**LOC106585049, Septin-2-like in Salmo salar**

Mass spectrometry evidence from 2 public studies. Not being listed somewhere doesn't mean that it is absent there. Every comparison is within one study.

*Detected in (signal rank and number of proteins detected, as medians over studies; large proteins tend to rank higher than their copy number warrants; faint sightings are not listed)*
  skin mucus | rank 340 of 860 (1 study)
  pituitary gland | rank 2500 of 9400 (1 study)
  telencephalon | rank 5500 of 9700 (1 study)
  medulla oblongata | rank 5900 of 9100 (1 study)